**Epithelial-stromal interaction protein 1 (EPSTI1) in Homo sapiens**

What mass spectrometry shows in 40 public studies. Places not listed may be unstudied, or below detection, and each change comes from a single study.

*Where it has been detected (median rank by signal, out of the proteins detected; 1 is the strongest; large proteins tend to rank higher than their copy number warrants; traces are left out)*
mesenchymal stem cells; rank 2200 of 6800 (1 study)
RPMI 8226 cells; rank 2300 of 4900 (1 study)
SW1990 cells; rank 2900 of 7000 (1 study)
OCI-Ly1 cells; rank 3500 of 7900 (1 study)
induced hepatocytes; rank 3000 of 5900 (1 study)
JeKo-1 cells; rank 3000 of 5500 (1 study)
Caco-2 cells (Homo sapiens with Severe acute respiratory syndrome coronavirus 2); rank 3500 of 7400 (1 study)
HMy2.C1R cells; rank 4300 of 7700 (1 study)
HFFF-TERT fibroblasts (Homo sapiens with human cytomegalovirus); rank 3700 of 5800 (1 study)
SET-2 cells; rank 3800 of 5900 (1 study)
Caco-2 cells; rank 4400 of 7400 (1 study)
RC-K8 cells; rank 4600 of 7800 (1 study)
KG-1 cells; rank 4200 of 6000 (1 study)
head and neck squamous cell carcinoma tumor; rank 5300 of 9200 (1 study)
embryoid bodies; rank 5600 of 8900 (1 study)
iPSC-derived cardiomyocytes; rank 7200 of 11000 (1 study)

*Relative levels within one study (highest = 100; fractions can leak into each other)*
HCC1187 cells 100, BT-549 cells 42, HCC1937 cells 31, HCC70 cells 16, down to MCF7 cells 11
BE-13 cells 100, PF-382 cells 76, PEER cells 73, COG-LL-356h cells 58, down to MHH-CALL-3 cells 4
SW1990 cells 100, MIA PaCa-2 cells 10, AsPC-1 cells 9

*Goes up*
wild-type IFN-beta 10x vs mock, in human A549 lung epithelial cells carrying an ISG15-promoter Renilla reporter (AIR cells): quantified only in WT IFNb 10x (n=3)
IFN-beta deltaS13 10x vs mock, in human A549 lung epithelial cells carrying an ISG15-promoter Renilla reporter (AIR cells): quantified only in dS13 IFNb 10x (n=3)
EBV infection (2 days) vs uninfected, in primary B cells isolated from human peripheral blood and cultured: 2.1x (n=3)
EBV infection (4 days) vs uninfected, in primary B cells isolated from human peripheral blood and cultured: 1.5x (n=3)
EBV infection (7 days) vs uninfected, in primary B cells isolated from human peripheral blood and cultured: 1.7x (n=3)
EBV infection (14 days) vs uninfected, in primary B cells isolated from human peripheral blood and cultured: 1.8x (n=3)
interferon gamma vs untreated, in human blood outgrowth endothelial cells grown in culture: quantified only in BOEC IFNγ (n=3)
interferon gamma vs untreated, in cultured human brain endothelial cells: quantified only in Brain IFNγ (n=3)
TNFa-mix vs untreated, in human Caco-2 cells: quantified only in TNFa-mix (n=6)
SARS-CoV-2 infection (24 h) vs mock, in human Caco-2 cells: 1.9x (n=3)
ancestral SARS-CoV-2 (3 days) vs UV-inactivated ancestral virus, in human Calu-3 lung adenocarcinoma cells: 2.9x (n=3)
ancestral SARS-CoV-2 (3 days) vs not infected, in human Calu-3 lung adenocarcinoma cells: 3x (n=3)
alpha variant SARS-CoV-2 (3 days) vs not infected, in human Calu-3 lung adenocarcinoma cells: 3.2x (n=3)
ancestral SARS-CoV-2 (7 days) vs UV-inactivated ancestral virus, in human Calu-3 lung adenocarcinoma cells: 1.8x (n=3); this study has 2 more such comparisons
interferon gamma vs untreated, in cultured human cardiac endothelial cells: quantified only in Cardiac IFNγ (n=3)
100 U interferon-beta vs vehicle at time point 6, in primary human CD4 T cells: 4x (n=4)
1000 U interferon-beta vs vehicle at time point 6, in primary human CD4 T cells: 4.3x (n=4)
100 U interferon-beta vs vehicle at time point 7, in primary human CD4 T cells: 4.9x (n=4)
1000 U interferon-beta vs vehicle at time point 7, in primary human CD4 T cells: 5.3x (n=4)
interferon gamma (600 ng/ml, 48 h) vs DMSO vehicle control, in colorectal cancer patient-derived organoid cells expanded in culture: 14x (n=3)
embryoid body differentiation vs undifferentiated stem cells, in embryoid bodies differentiated from human HS980 embryonic stem cells vs human HS980 embryonic stem cells: 3.3x (n=3)
toxic epidermal necrolysis vs healthy skin, in pan-cytokeratin-positive keratinocytes laser-microdissected from FFPE skin biopsies of people: quantified only in TEN (n=5)
Sendai virus infection vs uninfected, in subcellular fractions of human fibroblast cells: 1.9x (n=3)
Sendai virus (6 h) vs uninfected, in human fibroblast cells: 2.1x (n=2)
Sendai virus (8 h) vs uninfected, in human fibroblast cells: 4.7x (n=2)
HNF4A SUMO consensus motif mutant (K365R, D367A) vs wild type, at day 9, in hepatic progenitor cells (day 9 of differentiation) derived from human embryonic stem cells: quantified only in Day 9 SUMO mutant (n=4)
interferon gamma vs untreated, in cultured human umbilical vein endothelial cells: quantified only in HUVEC IFNγ (n=3)
induced hepatocytes vs iPSCs, both control, in induced hepatocytes differentiated from human iPSCs in culture vs human induced pluripotent stem cells: quantified only in iHep control (n=5)
day 17 of differentiation vs day 0, in human induced pluripotent stem cells differentiated into keratinocytes in culture: 1.8x (n=5)
passage 0 vs day 17 of differentiation, in human induced pluripotent stem cells differentiated into keratinocytes in culture: 2.1x (n=5)
day 4 of differentiation vs day 0 iPSCs, in human Ff-I01 iPSCs differentiated into hepatocyte-like cells in 2D culture: 6x (n=2)
day 7 of differentiation vs day 0 iPSCs, in human Ff-I01 iPSCs differentiated into hepatocyte-like cells in 2D culture: 9.4x (n=3)
day 9 of differentiation vs day 0 iPSCs, in human Ff-I01 iPSCs differentiated into hepatocyte-like cells in 2D culture: 11x (n=3)
day 11 of differentiation vs day 0 iPSCs, in human Ff-I01 iPSCs differentiated into hepatocyte-like cells in 2D culture: 16x (n=3); this study has 2 more such comparisons
interferon gamma vs untreated, in cultured human kidney endothelial cells: quantified only in Kidney IFNγ (n=3)
interferon gamma vs untreated, in cultured human liver endothelial cells: quantified only in Liver IFNγ (n=3)
interferon gamma vs untreated, in cultured human lung endothelial cells: quantified only in Lung IFNγ (n=3)
25% cell-free amniotic fluid vs none, both with TGFb, in human LX2 hepatic stellate cells: 1.6x (n=3)
M1 polarization (LPS + IFN-gamma) vs M2 polarization (IL-4 + IL-13), in in vitro polarized macrophages derived from blood monocytes of healthy donors: 75x (n=3)
SARS-CoV-2 infection (72 h) vs mock infection, in primary human nasal epithelial cells differentiated at air-liquid interface: 6x (n=6)
IFN-γ (24 h) vs no IFN-γ, both with negative control siRNA, in human NCI-H1944 lung adenocarcinoma cells: 2.4x (n=3)
IFN-γ (48 h) vs no IFN-γ, both with negative control siRNA, in human NCI-H1944 lung adenocarcinoma cells: 2.5x (n=3)
IFN-γ (24 h) vs no IFN-γ, both with PTP4A1 siRNA, in human NCI-H1944 lung adenocarcinoma cells: 2x (n=3)
IFN-γ (48 h) vs no IFN-γ, both with PTP4A1 siRNA, in human NCI-H1944 lung adenocarcinoma cells: 1.8x (n=3)
EZH2 inhibitor vs DMSO, in human OCI-Ly8 diffuse large B cell lymphoma cells: quantified only in EZH2 inhibitor (n=4)
interferon alpha (10 ng/mL, 16 h) vs untreated, in human THP-1 monocytic cells: 2.7x (n=3)
40 nM bis-HTE-dd-cGAMP for 18 h vs untreated, in human THP-1 monocytic cells: quantified only in bis-HTE-dd-cGAMP (n=4)
heat-inactivated MVA (12 h) vs mock-infected (12 h), in PMA-differentiated human THP-1 macrophages: 6.2x (n=2)

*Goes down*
apical-out suspension culture vs Matrigel culture, both in differentiation medium for 6 days, in human jejunal enteroids derived from adult stem cells: 8.8x (n=4)
RNF19B activation vs non-targeting control, in human JeKo-1 mantle cell lymphoma cells with CRISPR activation: 8.2x (n=3)
classical Hodgkin lymphoma cells vs germinal centre B cells, in laser-microdissected cells from FFPE lymph node tissue of a patient with composite lymphoma: quantified only in Germinal centre (n=4, technical repeats)
2-bromopalmitate vs DMSO vehicle, in PMA-differentiated human THP-1 macrophages stimulated with LPS and IFNγ for 3 h: 4.2x (n=3)

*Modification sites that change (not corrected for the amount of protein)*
S15 phosphorylation (Q96J88): 10% serum (10 min) vs untreated, in human HaCaT cells: 5.2x higher (n=4)